Title: CXXC5 (CXXC-type zinc finger protein 5), Homo sapiens [Q7LFL8]

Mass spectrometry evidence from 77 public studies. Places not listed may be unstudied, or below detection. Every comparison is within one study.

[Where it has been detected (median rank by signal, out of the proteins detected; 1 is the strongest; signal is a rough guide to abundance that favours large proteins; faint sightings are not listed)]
- medulloblastoma tumor — no. 2000 of 8300 (1 study)
- iPSC-derived dopaminergic neurons — no. 2700 of 8800 (1 study)
- induced neurons — no. 2600 of 7600 (3 studies, 2600 to 5400)
- medulloblastoma — no. 3300 of 7700 (2 studies, 2000 to 4500)
- HEL cells — no. 2900 of 5500 (1 study)
- SEM cells — no. 3600 of 8100 (1 study)
- ovarian tumor — no. 3900 of 8900 (1 study)
- MCF-7 cells — no. 3600 of 6900 (8 studies, middle half 3200 to 4200)
- synovial membrane — no. 3800 of 7000 (1 study)
- iPSC-derived cardiomyocytes — no. 4200 of 8500 (2 studies)
- iPSC-derived neurons — no. 4500 of 8100 (3 studies, 1400 to 5600)
- SH-SY5Y cells — no. 4900 of 8700 (5 studies, 4000 to 5600)
- neurons — no. 4000 of 5800 (1 study)
- SK-N-BE(2) cells — no. 4600 of 7600 (1 study)
- induced pluripotent stem cells — no. 4800 of 8000 (6 studies, 3000 to 6400)
- MV4-11 cells — no. 4600 of 7400 (1 study)
- SW480 cells — no. 4500 of 6900 (1 study)
- K562 cells — no. 4900 of 7900 (4 studies, 3100 to 5700)
- HepG2 cells — no. 5000 of 8200 (2 studies, 4500 to 5500)
- RC-K8 cells — no. 4900 of 7800 (1 study)
- SW620 cells — no. 4700 of 7200 (1 study)
- THP-1 macrophages — no. 4900 of 7100 (1 study)
- colon organoids — no. 4800 of 6800 (1 study)
- embryonic stem cells — no. 5600 of 9300 (2 studies, 5100 to 6200)
- iPSC-derived neural cells — no. 5400 of 8300 (1 study)
- Merkel cell carcinoma xenograft tumor (Homo sapiens with Mus musculus) — no. 6200 of 11000 (1 study)
- Huh7 cells — no. 6100 of 9500 (2 studies, 4800 to 7500)
- foreskin fibroblasts — no. 6100 of 9000 (1 study)
- MAST109 cells — no. 6100 of 8700 (1 study)
- embryoid bodies — no. 6400 of 9500 (1 study)
- D283 Med cells — no. 6500 of 9600 (1 study)

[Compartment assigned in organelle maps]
- nucleus — NCI-H727 cells
- nucleosol — HCC827 cells
- nucleus, including speckles — MCF7 cells

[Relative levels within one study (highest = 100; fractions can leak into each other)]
- MCF7 cells 100, SK-BR-3 cells 78, HCC70 cells 48, HCC1569 cells 43, down to HCC1187 cells 30
- MCF7 cells 100, T47D cells 45, HCC1419 cells 41, MDA-MB-157 cells 40, down to HCC38 cells 20
- SUM185PE cells 100, HCC1937 cells 44, MDA-MB-468 cells 34, HCC1599 cells 26, down to HCC2157 cells 17
- CCRF-HSB-2 cells 100, COG-LL-319h cells 73, MOLT-13 cells 67, SEM cells 64, down to COG-LL-355h cells 22
- HLF cells 100, HLE cells 95, SNU-182 cells 65, Hep3B cells 61, down to HuH-6 cells 19
- HLF cells 100, HLE cells 95, SNU-182 cells 65, Hep3B cells 61, down to Huh-6 cells 19
- fractions of neural stem cells: nucleus 100, whole 33, cytosol 9

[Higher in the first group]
- embryoid bodies differentiated from human hi12 iPSCs vs human hi12 induced pluripotent stem cells; embryoid bodies vs iPSCs: 1.5-fold (n=3)
- embryoid bodies differentiated from human H9 embryonic stem cells vs human H9 embryonic stem cells; embryoid body differentiation vs undifferentiated stem cells: 1.6-fold (n=3)
- human HFFF-TERT fibroblasts; MG132 (from 2 h after infection) vs no MG132, in vaccinia virus infection at 12 h: 2.9-fold (n=3)
- proliferative early-passage human IMR90 lung fibroblasts; DMAG-17 (3 days) vs untreated: 1.6-fold (n=3)
- human IMR90 lung fibroblasts; 8 uM Bortezomib (4 h) vs untreated, proliferative cells: 1.5-fold (n=4)
- human IMR90 lung fibroblasts; 8 uM Bortezomib (4 h) vs untreated, senescent cells: 1.9-fold (n=4)
- H9 human embryonic stem cells differentiating into induced neurons by NGN2 induction; day 2 vs day 0 of neuronal differentiation: 1.3-fold (n=2)
- H9 human embryonic stem cells differentiating into induced neurons by NGN2 induction; day 4 vs day 0 of neuronal differentiation: 1.6-fold (n=2)
- H9 human embryonic stem cells differentiating into induced neurons by NGN2 induction; day 6 vs day 0 of neuronal differentiation: 2.2-fold (n=2)
- H9 human embryonic stem cells differentiating into induced neurons by NGN2 induction; day 8 vs day 0 of neuronal differentiation: 2.6-fold (n=2); this study has 2 more such comparisons
- human SU-DHL-6 diffuse large B cell lymphoma cells; EZH2 inhibitor vs DMSO: 1.7-fold (n=4)

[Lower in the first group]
- human A549 lung epithelial cells; A. baumannii outer membrane vesicles (100 μg/ml, 3 h) vs PBS: 2-fold (n=5)
- primary B cells isolated from human peripheral blood and cultured; EBV infection (2 days) vs uninfected: 1.4-fold (n=3)
- primary B cells isolated from human peripheral blood and cultured; EBV infection (4 days) vs uninfected: 2.7-fold (n=3)
- primary B cells isolated from human peripheral blood and cultured; EBV infection (7 days) vs uninfected: 2.7-fold (n=3)
- primary B cells isolated from human peripheral blood and cultured; EBV infection (14 days) vs uninfected: 3.1-fold (n=3)
- primary B cells isolated from human peripheral blood and cultured; EBV infection (28 days) vs uninfected: 3.2-fold (n=3)
- human Calu-3 cells; SARS-CoV-2 infection (24 h) vs mock: 1.7-fold (n=3)
- human HFFF-TERT fibroblasts; vaccinia virus 6 h vs 18 h mock: 1.6-fold (n=3)
- human HFFF-TERT fibroblasts; vaccinia virus 8 h vs 18 h mock: 2-fold (n=3)
- human HFFF-TERT fibroblasts; vaccinia virus 12 h vs 18 h mock: 2.3-fold (n=3)
- human HFFF-TERT fibroblasts; vaccinia virus 18 h vs 18 h mock: 2.9-fold (n=3)
- human HFFF-TERT fibroblasts; vaccinia virus vs mock, both with AraC for 6 h: 1.4-fold (n=3)
- human HMC3 microglial cells; narciclasine (24 h) vs DMSO: 4.2-fold (n=3)
- human Huh7 hepatoma cells; 10 mM FAC with copper vs untreated: 1.7-fold (n=4)
- proliferative early-passage human IMR90 lung fibroblasts; serum starvation (0.01% FBS, 1 day) vs complete medium: 1.8-fold (n=3)
- human induced pluripotent stem cells differentiated into keratinocytes in culture; passage 0 vs day 17 of differentiation: 3.2-fold (n=5)
- human KOLF2.1J iPSCs differentiated into neurons in culture; day 14 of neuronal differentiation vs undifferentiated iPSCs: 2.3-fold (n=5)
- human KOLF2.1J iPSCs differentiated into neurons in culture; day 21 of neuronal differentiation vs undifferentiated iPSCs: 2.8-fold (n=5)
- human KOLF2.1J iPSCs differentiated into neurons in culture; day 28 of neuronal differentiation vs undifferentiated iPSCs: 2.1-fold (n=5)
- human Ff-I01 iPSCs differentiated into hepatocyte-like cells in 2D culture; day 4 of differentiation vs day 0 iPSCs: 2-fold (n=2)
- human Ff-I01 iPSCs differentiated into hepatocyte-like cells in 2D culture; day 7 of differentiation vs day 0 iPSCs: 2.3-fold (n=3)
- human Ff-I01 iPSCs differentiated into hepatocyte-like cells in 2D culture; day 21 of differentiation vs day 0 iPSCs: 1.8-fold (n=3)
- human K562 cells; 10-fold excess cysteine vs complete medium (24 h): 2.7-fold (n=4)
- human LX2 hepatic stellate cells; A-83-01 vs no inhibitor, both with TGFb: 3-fold (n=3)
- human MCF7 breast cancer cells; STARD7 shRNA knockdown vs control shRNA: 1.6-fold (n=3)
- human MCF7 breast cancer cells; long-term estrogen-deprived (LTED) vs parental, both serum-starved and unstimulated: quantified only in parental 0 min (n=3)
- human MCF7 breast cancer cells; tamoxifen-resistant (TAMR) cells with 4-hydroxytamoxifen vs parental cells in normal medium: quantified only in parental (n=3)
- human MCF7 breast cancer cells; long-term estrogen deprivation vs parental regular medium: 6.4-fold (n=3)
- human NCI-H1944 lung adenocarcinoma cells; IFN-γ (24 h) vs no IFN-γ, both with PTP4A1 siRNA: 1.4-fold (n=3)
- hSYN1::dTomato-positive cells FACS-sorted from telencephalic organoids grown from human H9 dual reporter stem cells; day 120 vs day 40 in hSYN1::dTomato+ neurons: 1.8-fold (n=3)
- human PANC-1 pancreatic carcinoma cells; vvDD-IL15 vaccinia virus infection vs mock: 1.5-fold (n=4)
- human PANC-1 pancreatic cancer cells; PRLX-93936 (500 nM, 10 h) vs DMSO: 1.7-fold (n=3)
- human ReNcell neural stem cells differentiated into neurons; day 18 vs day 0 of neuronal induction, 2D culture: 1.6-fold (n=2)
- human ReNcell neural stem cells differentiated into neurons; day 8 vs day 0 of neuronal induction, 3D culture: 1.8-fold (n=2)
- human ReNcell neural stem cells differentiated into neurons; day 18 vs day 0 of neuronal induction, 3D culture: 2.1-fold (n=2)
- in vitro differentiated human SGBS adipocytes; 10 µM TBBPA vs DMSO (8 days): quantified only in DMSO 8 days (n=4)
- in vitro differentiated human SGBS adipocytes; 10 µM TBBPS vs DMSO (8 days): 1.7-fold (n=4)
- in vitro differentiated human SGBS adipocytes; 10 µM TCBPA vs DMSO (8 days): 2.9-fold (n=4)
- in vitro differentiated human SGBS adipocytes; 10 µM TCBPS vs DMSO (8 days): 1.6-fold (n=4)
- human SH-SY5Y neuroblastoma cells; differentiation for 10 days vs undifferentiated, wild type: 3.6-fold (n=3)
- human SKBR3 cells; 10-fold excess cysteine vs complete medium (24 h): 3.2-fold (n=3)
- intact dorsal forebrain-enriched telencephalic organoids grown from human H9 embryonic stem cells; day 60 vs day 40: 1.5-fold (n=3)
- human THP-1 monocytic cells; 40 nM bis-HTE-dd-cGAMP for 18 h vs untreated: 1.9-fold (n=4)
- PMA-differentiated human THP-1 macrophages; MVA infection (4 h) vs mock-infected (4 h): 2.6-fold (n=2)
- PMA-differentiated human THP-1 macrophages; MVA infection (12 h) vs mock-infected (12 h): 9.6-fold (n=2)
- PMA-differentiated human THP-1 macrophages; MVA infection with cytosine arabinoside (12 h) vs mock-infected (12 h): 7.9-fold (n=2)
- PMA-differentiated human THP-1 macrophages; heat-inactivated MVA (12 h) vs mock-infected (12 h): 2.1-fold (n=2)
- human U251 glioblastoma cells under continuous temozolomide treatment; temozolomide for 3 days vs untreated: 2.1-fold (n=5)
- human U251 glioblastoma cells under continuous temozolomide treatment; temozolomide for 6 days vs untreated: quantified only in Day 0 (n=5)
- human U251 glioblastoma cells under continuous temozolomide treatment; temozolomide for 10 days vs untreated: 2.1-fold (n=5)

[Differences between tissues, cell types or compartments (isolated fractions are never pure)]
- laser-microdissected epithelial cells from human fallopian tube lesions and high-grade serous carcinoma; FOXJ1-positive vs FOXJ1-negative epithelium: 1.5-fold lower (n=25)
- human neural stem cells; nucleus vs whole cell input: 2.8-fold higher (n=4)
- human neural stem cells; nucleus vs cytosol: 11-fold higher (n=4)

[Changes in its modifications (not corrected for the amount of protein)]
- S48 phosphorylation (Q7LFL8): human HaCaT cells; 10% serum (10 min) vs untreated: 2.5-fold lower (n=4)
- S48 phosphorylation (Q7LFL8): human ML-1 cells; 10% serum (10 min) vs untreated: 48-fold higher (n=4)
- T53 phosphorylation (Q7LFL8): human NCI-H358 lung cancer cells; MRTX1257 (72 h) vs DMSO: 1.3-fold higher (n=4)
- T53 phosphorylation (Q7LFL8): human HaCaT cells; 10% serum (10 min) vs untreated: 3.9-fold lower (n=4)
- T53 phosphorylation (Q7LFL8): human RPE1 epithelial cells; DYRK1B-SFB overexpression (doxycycline, 36 h) vs DYRK1B control line: 1.8-fold lower (n=2)
- T53 phosphorylation (Q7LFL8): human RPE-1 retinal pigment epithelial cells; DYRK1A(WT)-SFB overexpression vs parental: 1.5-fold lower (n=4)
- T53 phosphorylation (Q7LFL8): human RPE-1 retinal pigment epithelial cells; kinase-dead DYRK1A(K188R)-SFB vs wild-type DYRK1A-SFB overexpression: 1.4-fold higher (n=4)
- T53 phosphorylation (Q7LFL8): human SW-480 colorectal adenocarcinoma cells; LB-100 (4 µM, 12 h) vs untreated: 2-fold lower (n=4)